== Oryza sativa Os05g0239150 Zinc finger BED domain-containing protein RICESLEEPER 1 [B9FJG3] ==

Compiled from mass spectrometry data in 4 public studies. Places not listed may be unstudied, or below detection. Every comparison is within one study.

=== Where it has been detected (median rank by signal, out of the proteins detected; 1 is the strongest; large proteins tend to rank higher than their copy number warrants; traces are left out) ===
- leaf [no. 1100 of 4500 (2 studies, 410 to 1800)]
- shoot (Oryza sativa with Rhizoctonia solani) [no. 2700 of 4300 (1 study)]
- shoot [no. 2800 of 4300 (1 study)]

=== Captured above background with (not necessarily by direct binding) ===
- pull-down from GPX1-overexpressing line vs wild type — pull-downs from native extracts of 2-week-old rice seedlings — 3.6-fold (n=3)